Human skull versus vertebral bone with marrow: protein differences [1-218 of 655]

Skull and vertebral bone, each including marrow, were collected at autopsy and compared. Skull marrow is connected to the dura by bony channels, while vertebrae hold much of the adult red marrow.

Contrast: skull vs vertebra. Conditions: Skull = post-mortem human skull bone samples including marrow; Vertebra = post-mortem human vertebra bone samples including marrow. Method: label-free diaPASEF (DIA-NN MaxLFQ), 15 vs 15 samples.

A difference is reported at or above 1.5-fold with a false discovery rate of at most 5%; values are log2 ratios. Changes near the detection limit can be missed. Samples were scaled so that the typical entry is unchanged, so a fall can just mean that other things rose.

Of 5771 proteins compared, 393 were higher and 262 lower in “Skull” than in “Vertebra”.

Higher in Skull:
Collagen alpha-2(I) chain (COL1A2): +5.8; Osteopontin (SPP1): +5.6; Collagen alpha-1(I) chain (COL1A1): +4.8; Collagen alpha-1(III) chain (COL3A1): +4.3; Dermatopontin (DPT): +4.1; Secreted phosphoprotein 24 (SPP2): +4.0; Vitamin K-dependent protein C (PROC): +3.8; Insulin-like growth factor 2 (IGF2): +3.7; Matrix Gla protein (MGP): +3.5; Cochlin (COCH): +3.4; Sclerostin (SOST): +3.4; Centrosome-associated protein CEP250 (CEP250): +3.3; Prothrombin (F2): +3.3.
Collagen alpha-1(XVI) chain (COL16A1): +3.2; Collagen alpha-1(XI) chain (COL11A1): +2.9; Collagen alpha-2(V) chain (COL5A2): +2.8; Coagulation factor X (F10): +2.8; Biglycan (BGN): +2.8; Glial fibrillary acidic protein (GFAP): +2.5; T-cell surface glycoprotein CD5 (CD5): +2.5; Osteomodulin (OMD): +2.5; Insulin-like growth factor-binding protein 5 (IGFBP5): +2.4; Vitamin K-dependent protein Z (PROZ): +2.4; Insulin-like growth factor-binding protein 1 (IGFBP1): +2.4; Collagen alpha-1(V) chain (COL5A1): +2.3; Mimecan (OGN): +2.2.
Chondroadherin (CHAD): +2.2; Transmembrane protein 119 (TMEM119): +2.2; Alpha-2-HS-glycoprotein (AHSG): +2.1; Collagen alpha-1(XII) chain (COL12A1): +2.1; Asporin (ASPN): +2.1; Myosin regulatory light chain 2, ventricular/cardiac muscle isoform (MYL2): +2.1; Zinc finger FYVE domain-containing protein 26 (ZFYVE26): +2.1; Complement C1q tumor necrosis factor-related protein 5 (C1QTNF5): +2.0; Olfactomedin-like protein 3 (OLFML3): +2.0; Coagulation factor IX (F9): +2.0; Vitronectin (VTN): +1.9; Neural cell adhesion molecule 1 (NCAM1): +1.9; Alpha-protein kinase 1 (ALPK1): +1.9.
Actin, alpha skeletal muscle (ACTA1): +1.9; Keratin, type I cytoskeletal 20 (KRT20): +1.9; Lysine-specific demethylase 2A (KDM2A): +1.9; Apolipoprotein A-II (APOA2): +1.9; Ubiquitin carboxyl-terminal hydrolase isozyme L1 (UCHL1): +1.8; Collagen alpha-2(VIII) chain (COL8A2): +1.8; Pigment epithelium-derived factor (SERPINF1): +1.8; Probable glutathione peroxidase 8 (GPX8): +1.8; Procollagen C-endopeptidase enhancer 1 (PCOLCE): +1.8; E3 ubiquitin-protein ligase TTC3 (TTC3): +1.8; Vitrin (VIT): +1.8; Fibulin-2 (FBLN2): +1.8; Syntaxin-binding protein 1 (STXBP1): +1.8.
Growth arrest-specific protein 6 (GAS6): +1.7; Tissue-type plasminogen activator (PLAT): +1.7; Serum amyloid A-4 protein (SAA4): +1.7; Collagen alpha-2(XI) chain (COL11A2): +1.7; Rapamycin-insensitive companion of mTOR (RICTOR): +1.7; Guanine nucleotide-binding protein G(o) subunit alpha (GNAO1): +1.7; Chondroitin sulfate proteoglycan 4 (CSPG4): +1.7; Creatine kinase B-type (CKB): +1.7; Profilin-2 (PFN2): +1.7; C-type lectin domain family 11 member A (CLEC11A): +1.6; Cysteine and glycine-rich protein 2 (CSRP2): +1.6; Zinc finger CCCH domain-containing protein 4 (ZC3H4): +1.6; Protein Z-dependent protease inhibitor (SERPINA10): +1.6.
Serine/threonine-protein kinase DCLK1 (DCLK1): +1.6; 1-phosphatidylinositol 4,5-bisphosphate phosphodiesterase beta-1 (PLCB1): +1.6; Microtubule-associated protein 1A (MAP1A): +1.6; Adiponectin (ADIPOQ): +1.5; Apolipoprotein C-II (APOC2): +1.5; Extracellular superoxide dismutase [Cu-Zn] (SOD3): +1.5; Apolipoprotein A-I (APOA1): +1.5; YLP motif-containing protein 1 (YLPM1): +1.5; Tensin-2 (TNS2): +1.5; Lactadherin (MFGE8): +1.5; Phospholipid transfer protein (PLTP): +1.4; Apolipoprotein A-IV (APOA4): +1.4; Guanine nucleotide-binding protein G(i) subunit alpha-1 (GNAI1): +1.4.
C-type mannose receptor 2 (MRC2): +1.4; Creatine kinase U-type, mitochondrial (CKMT1A): +1.4; Cell cycle progression protein 1 (CCPG1): +1.4; Protein PRR14L (PRR14L): +1.4; Peptidyl-prolyl cis-trans isomerase FKBP10 (FKBP10): +1.4; Apolipoprotein C-III (APOC3): +1.4; Kininogen-1 (KNG1): +1.4; Laminin subunit beta-2 (LAMB2): +1.3; Plasminogen (PLG): +1.3; Tubulin polymerization-promoting protein family member 3 (TPPP3): +1.3; Matrix remodeling-associated protein 8 (MXRA8): +1.3; Dihydropyrimidinase-related protein 3 (DPYSL3): +1.3; Immunoglobulin lambda variable 3-9 (IGLV3-9/IGLV3-21): +1.3.
Phosphoenolpyruvate carboxykinase, cytosolic [GTP] (PCK1): +1.3; Coatomer subunit zeta-2 (COPZ2): +1.3; Scinderin (SCIN): +1.3; Alpha-crystallin B chain (CRYAB): +1.3; Uncharacterized protein ZSWIM9 (ZSWIM9): +1.3; Microtubule-associated protein 1B (MAP1B): +1.3; Rho-related GTP-binding protein RhoB (RHOB): +1.3; Complement C1q subcomponent subunit A (C1QA): +1.3; Prelamin-A/C (LMNA): +1.2; Selenoprotein P (SELENOP): +1.2; Myosin light chain 3 (MYL3): +1.2; EGF-containing fibulin-like extracellular matrix protein 1 (EFEMP1): +1.2; von Willebrand factor (VWF): +1.2.
Ras GTPase-activating protein 4B (RASA4B/RASA4): +1.2; Multimerin-2 (MMRN2): +1.2.

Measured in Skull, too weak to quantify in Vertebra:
Dentin matrix acidic phosphoprotein 1 (DMP1): 15/15 replicates; Collagen alpha-1(XXI) chain (COL21A1): 13/15 replicates; Coagulation factor VII (F7): 15/15 replicates; Synapsin-1 (SYN1): 12/15 replicates; Neuronal pentraxin-2 (NPTX2): 12/15 replicates; Cellular retinoic acid-binding protein 1 (CRABP1): 12/15 replicates.

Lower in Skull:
Non-histone chromosomal protein HMG-17 (HMGN2): -2.4; Cartilage oligomeric matrix protein (COMP): -1.9; Prothymosin alpha (PTMA): -1.7; FYN-binding protein 1 (FYB1): -1.7; Histone H1.5 (H1-5): -1.6; Ubiquitin-associated protein 2-like (UBAP2L): -1.5; Serine/threonine-protein kinase 25 (STK25/STK26/STK24): -1.4; Protein S100-A12 (S100A12): -1.4; Stromelysin-1 (MMP3): -1.4; Acidic leucine-rich nuclear phosphoprotein 32 family member E (ANP32E): -1.4; Folliculin-interacting protein 2 (FNIP2): -1.3; Retinaldehyde dehydrogenase 3 (ALDH1A3): -1.3; A-kinase anchor protein 9 (AKAP9): -1.3; Immunoglobulin lambda constant 3 (IGLC3): -1.3; Grancalcin (GCA): -1.3; Peptidoglycan recognition protein 1 (PGLYRP1): -1.3.
Actin-related protein 2/3 complex subunit 5 (ARPC5): -1.3; Rho GDP-dissociation inhibitor 2 (ARHGDIB): -1.3; Pleckstrin homology-like domain family B member 1 (PHLDB1): -1.2; Protein S100-A8 (S100A8): -1.2; Probable ATP-dependent RNA helicase DDX60-like (DDX60L): -1.2; 5'-AMP-activated protein kinase subunit beta-1 (PRKAB1): -1.2; Neutrophil elastase (ELANE): -1.2; Cartilage intermediate layer protein 1 (CILP): -1.2; Protein S100-P (S100P): -1.2; Histone RNA hairpin-binding protein (SLBP): -1.2; Ras-related protein Rab-44 (RAB44): -1.1; Nibrin (NBN): -1.1; Ubiquitin-conjugating enzyme E2 G1 (UBE2G1): -1.1; Macrophage-capping protein (CAPG): -1.1; Short transient receptor potential channel 5 (TRPC5): -1.1; Protein S100-A9 (S100A9): -1.1.
Eosinophil cationic protein (RNASE3): -1.1; Mitotic-spindle organizing protein 2B (MZT2B/MZT2A): -1.1; R3H domain-containing protein 1 (R3HDM1): -1.1; Serine/threonine-protein phosphatase 4 regulatory subunit 1 (PPP4R1): -1.1; Proline-rich nuclear receptor coactivator 1 (PNRC1): -1.1; Tyrosyl-DNA phosphodiesterase 2 (TDP2): -1.1; Protein CREG1 (CREG1): -1.1; Small ribosomal subunit protein uS12 (RPS23): -1.1; Profilin-1 (PFN1): -1.1; Small ribosomal subunit protein eS25 (RPS25): -1.0; Heterogeneous nuclear ribonucleoprotein A0 (HNRNPA0): -1.0; Small ribosomal subunit protein eS12 (RPS12): -1.0; Leukosialin (SPN): -1.0; Eukaryotic translation initiation factor 4H (EIF4H): -1.0; Stabilin-2 (STAB2): -1.0; 5-formyltetrahydrofolate cyclo-ligase (MTHFS): -1.0.
Mitochondrial Rho GTPase 1 (RHOT1): -1.0; Low affinity immunoglobulin gamma Fc region receptor III-A (FCGR3A): -1.0; Kinetochore-associated protein 1 (KNTC1): -1.0; Large ribosomal subunit protein uL22 (RPL17): -1.0; Small ribosomal subunit protein uS11 (RPS14): -1.0; CUGBP Elav-like family member 2 (CELF2): -1.0; Sorting nexin-33 (SNX33): -1.0; RNA-binding protein 39 (RBM39): -1.0; NPC intracellular cholesterol transporter 2 (NPC2): -1.0; Acidic leucine-rich nuclear phosphoprotein 32 family member B (ANP32B): -1.0; Prostaglandin E synthase 3 (PTGES3): -1.0; Small ribosomal subunit protein eS19 (RPS19): -1.0; CTD small phosphatase-like protein 2 (CTDSPL2): -1.0; Azurocidin (AZU1): -0.9; Tubulin beta-8 chain (TUBB8): -0.9; Lysosomal acid lipase/cholesteryl ester hydrolase (LIPA): -0.9.
Transcobalamin-1 (TCN1): -0.9; Ras-related protein Rab-31 (RAB31): -0.9; Glia maturation factor gamma (GMFG): -0.9; Pro-interleukin-16 (IL16): -0.9; Sorting nexin-3 (SNX3): -0.9; Galectin-10 (CLC): -0.9; Calcium-binding protein 39-like (CAB39L): -0.9; Zinc finger protein 516 (ZNF516): -0.9; Protein phosphatase 1 regulatory subunit 14B (PPP1R14B): -0.9; Lysozyme C (LYZ): -0.9; SR-related and CTD-associated factor 4 (SCAF4): -0.9; Coronin-1A (CORO1A): -0.9; Translation machinery-associated protein 7 (TMA7): -0.9; Aminoacyl tRNA synthase complex-interacting multifunctional protein 2 (AIMP2): -0.9; Chromosome alignment-maintaining phosphoprotein 1 (CHAMP1): -0.9; Dr1-associated corepressor (DRAP1): -0.9.
ADP-ribosyl cyclase/cyclic ADP-ribose hydrolase 2 (BST1): -0.9; Erbin (ERBIN): -0.9; E3 ubiquitin-protein ligase TRIM69 (TRIM69): -0.9; Proliferating cell nuclear antigen (PCNA): -0.9; Gamma-glutamyl hydrolase (GGH): -0.9; Dual specificity protein phosphatase 23 (DUSP23): -0.9; Splicing factor U2AF 35 kDa subunit (U2AF1): -0.9; Histone H2B type 2-K1 (H2BK1/H2BC5/H2BC1): -0.9; Putative small nuclear ribonucleoprotein G-like protein 15 (SNRPGP15/SNRPG): -0.9; Stathmin (STMN1): -0.9; Selenide, water dikinase 1 (SEPHS1): -0.9; Large ribosomal subunit protein eL42 (RPL36A/RPL36AL): -0.9; Transcription factor PU.1 (SPI1): -0.9; Ubiquilin-1 (UBQLN1): -0.9; Large ribosomal subunit protein eL24 (RPL24): -0.8; Chloride intracellular channel protein 1 (CLIC1): -0.8.
Heterogeneous nuclear ribonucleoprotein A/B (HNRNPAB): -0.8; Scavenger receptor cysteine-rich type 1 protein M130 (CD163): -0.8; Poly(rC)-binding protein 1 (PCBP1): -0.8; Histone-binding protein RBBP4 (RBBP4/RBBP7): -0.8; Fatty acid-binding protein 5 (FABP5): -0.8; Large ribosomal subunit protein eL8 (RPL7A): -0.8; Myeloblastin (PRTN3): -0.8; Formin-binding protein 4 (FNBP4): -0.8; Hexokinase-3 (HK3): -0.8; Immunoglobulin lambda variable 9-49 (IGLV9-49): -0.8.

Bone and matrix proteins (type I, III, V, XI and XVI collagens, osteopontin, sclerostin, DMP1, matrix Gla protein, IGF2) are higher in skull, while granulocyte proteins such as S100A8, S100A12, neutrophil elastase and grancalcin are lower. This partly reflects more mineralized bone and less haematopoietic marrow in skull pieces. Brain proteins such as GFAP and synapsin-1, seen mainly in skull, may come from attached neural or meningeal tissue.